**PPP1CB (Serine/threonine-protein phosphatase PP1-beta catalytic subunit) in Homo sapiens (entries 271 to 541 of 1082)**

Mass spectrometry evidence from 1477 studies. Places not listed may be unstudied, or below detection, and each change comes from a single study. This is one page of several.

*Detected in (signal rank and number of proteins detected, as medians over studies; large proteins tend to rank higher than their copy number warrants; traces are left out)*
  BJ-5ta cells — no. 1000 of 6400 (1 study)
  OE19 cells — no. 740 of 3200 (1 study)
  HK-2 cells (Homo sapiens with Severe acute respiratory syndrome coronavirus 2) — no. 860 of 4300 (1 study)
  SK-N-BE(2) cells — no. 1100 of 6600 (2 studies, 400 to 1700)
  placenta barrier model — no. 1100 of 7000 (1 study)
  sperm — no. 830 of 4000 (7 studies, 380 to 1000)
  DU145 cells — no. 1000 of 6200 (2 studies, 1000 to 1100)
  RMG-1 cells — no. 660 of 2500 (1 study)
  nasal epithelium ALI culture (Homo sapiens with Severe acute respiratory syndrome coronavirus 2) — no. 870 of 4300 (1 study)
  A2780 cells — no. 1100 of 7300 (3 studies, 980 to 1700)
  differentiated neurons — no. 750 of 3200 (1 study)
  brainstem — no. 840 of 4000 (1 study)
  skeletal muscle — no. 610 of 2100 (17 studies, middle half 490 to 790)
  SGBS preadipocytes — no. 680 of 2600 (1 study)
  diffuse intrinsic pontine glioma cells — no. 770 of 3300 (1 study)
  primary hepatocytes — no. 940 of 4900 (3 studies, 930 to 1400)
  temporal cortex — no. 930 of 4800 (2 studies, 550 to 1300)
  prefrontal cortex — no. 960 of 5100 (2 studies, 480 to 1400)
  myoblasts — no. 700 of 2700 (2 studies, 410 to 980)
  LS180 cells — no. 1400 of 11000 (1 study)
  MO3.13 cells — no. 550 of 1600 (3 studies, 160 to 680)
  granulosa cells — no. 860 of 4000 (4 studies, 460 to 1600)
  cerebellum — no. 830 of 3700 (5 studies, 510 to 1500)
  oral squamous cell carcinoma — no. 910 of 4600 (1 study)
  aortic valve — no. 850 of 3800 (1 study)
  colon — no. 900 of 4300 (7 studies, 440 to 2500)
  saliva (microbial community with Homo sapiens) — no. 460 of 1100 (1 study)
  rectal cancer — no. 870 of 4000 (1 study)
  carotid artery — no. 640 of 2200 (1 study)
  CD4+ T cells — no. 990 of 5200 (4 studies, 620 to 1300)
  OECM-1 cells — no. 1100 of 6700 (1 study)
  SCC-25 cells — no. 790 of 3300 (1 study)
  small intestine epithelium — no. 410 of 890 (1 study)
  SW620 cells — no. 1100 of 6500 (5 studies, 520 to 1700)
  cholangiocytes — no. 1200 of 7500 (1 study)
  U-87 MG cells — no. 1000 of 5200 (4 studies, 550 to 1400)
  HFE cells — no. 580 of 1700 (1 study)
  hematopoietic stem cells — no. 830 of 3500 (1 study)
  BT-474 cells — no. 1100 of 5800 (4 studies, 620 to 3200)
  HFF-1 cells (Homo sapiens with Monkeypox virus) — no. 780 of 3000 (1 study)
  right atrium — no. 1000 of 5200 (2 studies, 460 to 1600)
  mammary gland — no. 440 of 950 (1 study)
  fibroblasts — no. 1100 of 5700 (6 studies, 590 to 4600)
  dermal interstitial fluid — no. 510 of 1300 (1 study)
  WI-38 cells — no. 720 of 2500 (1 study)
  iPSC-derived midbrain progenitor cells — no. 1200 of 6700 (1 study)
  OV231 cells — no. 1200 of 7200 (1 study)
  LUHMES cells — no. 980 of 4700 (2 studies, 930 to 1000)
  CuFi-5 cells — no. 870 of 3700 (1 study)
  sputum — no. 620 of 1800 (3 studies, 610 to 1400)
  medulloblastoma tumor — no. 1300 of 8300 (1 study)
  HSC-6 cells — no. 820 of 3200 (1 study)
  MRC-5 cells — no. 710 of 2400 (2 studies, 340 to 1100)
  ChiPS4 cells — no. 900 of 3900 (1 study)
  HEK293T cells — no. 1100 of 5500 (42 studies, middle half 790 to 1500)
  SCC13 cells — no. 960 of 4400 (1 study)
  Jurkat cells — no. 1000 of 5000 (18 studies, middle half 800 to 1300)
  embryo — no. 500 of 1200 (1 study)
  iPSC-derived cardiac cells — no. 1200 of 6800 (1 study)
  H1299 cells — no. 1200 of 7300 (3 studies, 820 to 1700)
  dental pulp stem cells — no. 970 of 4400 (1 study)
  striatum — no. 420 of 840 (1 study)
  umbilical vein endothelial cells — no. 940 of 4100 (6 studies, 260 to 1300)
  MEG-01 cells — no. 1300 of 7300 (2 studies, 1100 to 1400)
  HaCaT cells — no. 840 of 3200 (8 studies, middle half 500 to 1200)
  dentate gyrus — no. 1000 of 4900 (1 study)
  urinary bladder — no. 1000 of 4600 (1 study)
  SNU-387 cells — no. 1200 of 6300 (2 studies, 920 to 1400)
  RPTEC/TERT1 cells — no. 850 of 3300 (2 studies, 740 to 960)
  HUVEC-CS cells — no. 1100 of 5900 (1 study)
  neutrophils — no. 820 of 3100 (4 studies, 690 to 1100)
  JeKo-1 cells — no. 1100 of 5500 (1 study)
  thyroid — no. 650 of 1900 (3 studies, 530 to 780)
  iPSC-derived cardiomyocyte differentiation culture — no. 980 of 4400 (1 study)
  embryonic stem cells — no. 1200 of 7100 (6 studies, 950 to 3000)
  A375 cells — no. 1100 of 5800 (15 studies, middle half 490 to 1600)
  blood neutrophils — no. 880 of 3500 (10 studies, middle half 590 to 1400)
  NT2 cells — no. 1200 of 6100 (2 studies, 850 to 1500)
  HEK293 cells — no. 1100 of 5500 (52 studies, middle half 780 to 1500)
  peripheral blood AML blasts — no. 1100 of 5500 (1 study)
  ACHN cells — no. 880 of 3400 (1 study)
  NUGC cells — no. 710 of 2200 (1 study)
  OVCAR-8 cells — no. 1200 of 6000 (3 studies, 680 to 1800)
  olfactory mucosa — no. 870 of 3300 (1 study)
  VCaP cells — no. 1200 of 6300 (2 studies, 320 to 2100)
  ERα-CALUX cells — no. 1000 of 4700 (1 study)
  myocardium — no. 810 of 2800 (1 study)
  iPSC-derived myoblasts — no. 1200 of 5700 (1 study)
  HT-29 cells — no. 1300 of 7100 (6 studies, 840 to 3500)
  SU.86.86 cells — no. 1400 of 7900 (1 study)
  cultured cancer cells — no. 1400 of 8300 (1 study)
  subplate — no. 440 of 830 (1 study)
  imBMEP-A cells — no. 910 of 3500 (1 study)
  NCI-H23 cells — no. 1200 of 6100 (2 studies, 780 to 1600)
  tumor interstitial fluid — no. 730 of 2200 (1 study)
  AGS cells — no. 1100 of 5300 (3 studies, 960 to 1300)
  colon goblet cells — no. 1300 of 6800 (1 study)
  cerebellar white matter — no. 460 of 890 (1 study)
  SUP-T1 cells — no. 800 of 2700 (2 studies, 700 to 900)
  tonsil — no. 930 of 3600 (2 studies, 560 to 1300)
  H9 embryonic stem cells — no. 1000 of 4600 (1 study)
  neurons — no. 1200 of 5800 (1 study)
  H292 cells — no. 640 of 1700 (1 study)
  double-positive cells — no. 1200 of 5800 (1 study)
  IMR-32 cells — no. 880 of 3200 (1 study)
  DLD-1 cells — no. 970 of 3800 (9 studies, middle half 730 to 1100)
  brainstem organoids — no. 860 of 3000 (1 study)
  dorsolateral prefrontal cortex — no. 840 of 2800 (1 study)
  bone marrow stromal cells — no. 830 of 2800 (2 studies, 660 to 1000)
  breast tumor — no. 1000 of 4100 (7 studies, 320 to 1800)
  UMRC-2 cells — no. 770 of 2400 (1 study)
  TT cells — no. 1400 of 8100 (1 study)
  RPE1 cells — no. 870 of 3000 (5 studies, 220 to 1300)
  A431 cells — no. 1000 of 4400 (3 studies, 730 to 1700)
  Caki-1 cells — no. 740 of 2200 (3 studies, 560 to 1000)
  T24 cells — no. 1000 of 4400 (4 studies, 540 to 1900)
  HL-60 cells — no. 1100 of 4600 (6 studies, 850 to 3900)
  liver sinusoidal endothelial cells — no. 1300 of 6800 (1 study)
  T-ALL cells — no. 1400 of 7500 (1 study)
  pleura — no. 1200 of 5500 (1 study)
  skeletal muscle fibers — no. 740 of 2200 (7 studies, 450 to 1100)
  midbrain organoids — no. 1100 of 4400 (2 studies, 1000 to 1100)
  trigeminal ganglion — no. 760 of 2300 (1 study)
  LNCaP cells — no. 1100 of 5000 (8 studies, middle half 980 to 1200)
  HAP1 cells — no. 1300 of 7000 (12 studies, middle half 1100 to 1800)
  ECRF24 cells — no. 920 of 3300 (1 study)
  low-grade serous ovarian cancer cells — no. 930 of 3400 (1 study)
  H460 cells — no. 1100 of 4800 (2 studies, 1000 to 1200)
  Huh7 cells — no. 1400 of 7300 (10 studies, middle half 1300 to 1600)
  H4 neuroglioma cells — no. 950 of 3500 (1 study)
  NIH:OVCAR-3 cells — no. 1100 of 4900 (1 study)
  mesenchymal stem cells — no. 1100 of 4800 (4 studies, 280 to 1700)
  C3A cells — no. 950 of 3400 (1 study)
  EBC-1 cells — no. 1100 of 5000 (2 studies, 700 to 1600)
  dorsal subventricular zone — no. 450 of 770 (1 study)
  MCF10A cells — no. 1100 of 4500 (10 studies, middle half 720 to 1300)
  gastric cancer cell lines — no. 1400 of 7500 (1 study)
  A431/CCKBR cells — no. 970 of 3500 (1 study)
  MUTZ-3 cells — no. 1100 of 4200 (1 study)
  H4 cells — no. 1200 of 5100 (1 study)
  Tig120 fibroblasts — no. 960 of 3500 (1 study)
  DKFZ-BT66 cells — no. 1200 of 5700 (1 study)
  AMO-1 cells — no. 1000 of 3900 (2 studies, 690 to 1400)
  KGN cells — no. 1100 of 4100 (3 studies, 350 to 1300)
  T-REx-293 cells — no. 1400 of 7100 (2 studies, 990 to 1800)
  pancreatic stellate cells — no. 880 of 2800 (2 studies, 790 to 960)
  pancreas — no. 1000 of 3600 (6 studies, 570 to 1400)
  hTERT-BJ-5ta fibroblasts — no. 800 of 2300 (1 study)
  arterial media — no. 430 of 670 (1 study)
  SEM cells — no. 1500 of 8100 (1 study)
  RT-112 cells — no. 850 of 2600 (2 studies, 260 to 1400)
  92-1 cells — no. 910 of 2900 (1 study)
  SK-MEL-28 cells — no. 1400 of 7000 (2 studies, 830 to 2000)
  transplanted colon organoids — no. 1200 of 4700 (1 study)
  HPB-ALL cells — no. 970 of 3200 (1 study)
  maternal-fetal contact region — no. 600 of 1200 (1 study)
  spinal cord — no. 490 of 820 (1 study)
  cultured adipocytes — no. 1300 of 6000 (1 study)
  NT2-D1 cells — no. 1200 of 4800 (1 study)
  foreskin fibroblasts — no. 940 of 3000 (3 studies, 940 to 2400)
  lymphoma cell lines — no. 1600 of 9100 (1 study)
  SK-N-SH cells (Homo sapiens with Japanese encephalitis virus) — no. 970 of 3200 (1 study)
  telencephalic organoids — no. 1300 of 5900 (1 study)
  bladder cancer cell lines — no. 1200 of 4900 (1 study)
  fibroblasts (Homo sapiens with human cytomegalovirus) — no. 1400 of 6600 (1 study)
  gingival epithelial cells — no. 580 of 1100 (1 study)
  induced pluripotent stem cells — no. 1500 of 7200 (19 studies, middle half 930 to 1700)
  colorectal adenoma — no. 1200 of 5200 (2 studies, 1100 to 1400)
  LOUCY cells — no. 1000 of 3600 (1 study)
  SK-N-SH cells — no. 1000 of 3300 (1 study)
  duodenum — no. 600 of 1200 (1 study)
  LN-229 cells — no. 930 of 2900 (1 study)
  SCC61 cells — no. 1000 of 3300 (1 study)
  ALL-SIL cells — no. 1000 of 3300 (1 study)
  chronic lymphocytic leukemia cells — no. 1100 of 3800 (3 studies, 920 to 1300)
  HepaRG cells — no. 820 of 2200 (2 studies, 670 to 970)
  Huh7 xenograft tumor (Homo sapiens with Mus musculus) — no. 1200 of 4400 (1 study)
  astrocytes — no. 1100 of 4000 (3 studies, 1100 to 1900)
  naive pluripotent stem cells — no. 1100 of 4300 (1 study)
  hippocampus — no. 1100 of 4100 (4 studies, 900 to 2100)
  lung — no. 1000 of 3200 (10 studies, middle half 820 to 1100)
  gingiva — no. 670 of 1400 (1 study)
  bone marrow leukemic blasts — no. 820 of 2200 (1 study)
  MCF-7 cells — no. 1100 of 4200 (35 studies, middle half 830 to 1400)
  platelets — no. 1000 of 3300 (6 studies, 750 to 2000)
  SK-N-SH cells (Homo sapiens with West Nile virus) — no. 1000 of 3200 (1 study)
  HEK293A cells — no. 1200 of 4400 (1 study)
  WPMY-1 cells — no. 980 of 3100 (1 study)
  skin — no. 1000 of 3400 (11 studies, middle half 730 to 1400)
  coronary artery endothelial cells — no. 1100 of 3900 (4 studies, 680 to 1600)
  liver spheroids — no. 1400 of 5900 (1 study)
  K562 cells — no. 1400 of 6100 (21 studies, middle half 1100 to 1500)
  differentiated SH-SY5Y cells — no. 650 of 1300 (1 study)
  bone marrow stromal stem cells — no. 1100 of 3700 (1 study)
  SW1710 cells — no. 890 of 2500 (1 study)
  low-density neutrophils — no. 1000 of 3200 (1 study)
  intermediate monocytes — no. 1100 of 4100 (1 study)
  naive B cells — no. 1000 of 3300 (2 studies, 870 to 1200)
  induced regulatory T cells — no. 1100 of 3500 (1 study)
  HFF-1 cells (Homo sapiens with Human betaherpesvirus 5) — no. 1300 of 5100 (1 study)
  bile — no. 800 of 2000 (2 studies, 770 to 840)
  AML blasts — no. 1400 of 5800 (2 studies, 1300 to 1400)
  PC-3 cells — no. 1400 of 5800 (10 studies, middle half 1100 to 1600)
  synovial fibroblasts — no. 1400 of 6000 (1 study)
  T cells — no. 1100 of 3700 (7 studies, 880 to 1500)
  amygdala — no. 740 of 1700 (1 study)
  triple-negative breast cancer cells — no. 860 of 2300 (1 study)
  pancreatic islets — no. 1200 of 4700 (3 studies, 680 to 1500)
  OMM2.5 cells — no. 1000 of 3400 (1 study)
  motor cortex — no. 1000 of 3000 (1 study)
  CD34+ hematopoietic stem/progenitor cells — no. 1500 of 7000 (1 study)
  HepG2 cells — no. 1400 of 6000 (20 studies, middle half 1200 to 1900)
  sural nerve — no. 550 of 920 (1 study)
  LS174T cells — no. 1300 of 4700 (2 studies, 1100 to 1400)
  CD8+ T cell clones — no. 970 of 2800 (1 study)
  QH cells — no. 1100 of 3500 (1 study)
  retina — no. 1200 of 4100 (2 studies, 430 to 1900)
  786-O cells — no. 670 of 1400 (2 studies, 91 to 1300)
  peripheral blood leukocytes — no. 1200 of 4100 (1 study)
  medial ganglionic eminence — no. 510 of 760 (1 study)
  SW48 cells — no. 1100 of 3400 (1 study)
  pluripotent stem cell-derived neurons — no. 1200 of 4100 (1 study)
  NCI-H929 cells — no. 1700 of 8500 (1 study)
  bronchoalveolar lavage fluid — no. 790 of 1800 (3 studies, 460 to 1300)
  OVSAHO cells — no. 1300 of 5000 (1 study)
  pancreatic duct-like organoids — no. 1300 of 5200 (2 studies, 950 to 1700)
  macrophages — no. 1200 of 3900 (1 study)
  PEER cells — no. 1100 of 3400 (1 study)
  HCT116 cells — no. 1400 of 5300 (33 studies, middle half 1200 to 1900)
  iPSC-derived macrophages — no. 1300 of 4500 (4 studies, 920 to 1900)
  CCRF-CEM cells — no. 1100 of 3600 (1 study)
  lateral ganglionic eminence — no. 520 of 770 (1 study)
  GAMG cells — no. 1600 of 7000 (2 studies, 1000 to 2100)
  melanoma tumor — no. 980 of 2700 (1 study)
  placental villi (Homo sapiens with Zika virus) — no. 1100 of 3200 (1 study)
  CD8+ T cells — no. 910 of 2400 (4 studies, 670 to 1300)
  LN-18 cells — no. 890 of 2300 (1 study)
  SQ20B cells — no. 1100 of 3200 (1 study)
  iPS cells — no. 1200 of 3800 (4 studies, 1100 to 1300)
  HMC3 cells — no. 1700 of 8100 (2 studies, 1100 to 2300)
  follicular fluid — no. 600 of 980 (1 study)
  P12-ICHIKAWA cells — no. 1100 of 3300 (1 study)
  MelJuSo cells — no. 1400 of 5000 (2 studies, 1100 to 1600)
  iPSC-derived microglia — no. 1300 of 4800 (4 studies, 1200 to 2100)
  epidermal keratinocytes — no. 1100 of 3400 (2 studies, 1100 to 1200)
  trophectoderm stem cells — no. 1100 of 3000 (1 study)
  breast — no. 990 of 2600 (5 studies, 560 to 2900)
  SW1463 cells — no. 1800 of 8600 (1 study)
  myoblasts (Homo sapiens with Zika virus) — no. 1100 of 3300 (1 study)
  monocyte-derived macrophages — no. 1300 of 4300 (9 studies, middle half 1100 to 1700)
  blood — no. 1100 of 3400 (1 study)
  A549 cells (Homo sapiens with Human adenovirus C serotype 5) — no. 1500 of 5600 (1 study)
  A549-ACE2 cells — no. 1500 of 5700 (3 studies, 890 to 1900)
  DKFZ-BT40 cells — no. 1500 of 5600 (1 study)
  adrenal gland — no. 1600 of 6300 (3 studies, 680 to 2100)
  MIA PaCa-2 cells — no. 1400 of 5100 (13 studies, middle half 1300 to 2000)
  lymph node perfusate — no. 760 of 1500 (1 study)
  OE33 cells — no. 1300 of 4600 (2 studies, 1100 to 1500)
  HPAF-II cells — no. 1200 of 3800 (2 studies, 1000 to 1400)
  A549-ACE2 cells (Homo sapiens with Severe acute respiratory syndrome coronavirus 2) — no. 1500 of 5700 (3 studies, 980 to 1700)
  Panc-1 cells — no. 1500 of 5900 (6 studies, 1000 to 2100)
  colon organoids — no. 1100 of 3300 (3 studies, 450 to 2000)
  SUM159PT cells — no. 1500 of 5600 (6 studies, 770 to 2800)
  2102Ep cells — no. 1100 of 3200 (1 study)
  small airway — no. 1000 of 2600 (1 study)
  MV4-11 cells — no. 1600 of 6300 (6 studies, 990 to 2300)
  activated CD4+ T cells — no. 1200 of 3400 (1 study)
  HCT-15 cells — no. 1500 of 5900 (2 studies, 1200 to 1900)
  pancreatic tumor epithelium — no. 1100 of 3200 (1 study)
  pancreatic tumor — no. 1400 of 5100 (4 studies, 770 to 2200)
  AsPC-1 cells — no. 1300 of 4000 (3 studies, 740 to 2400)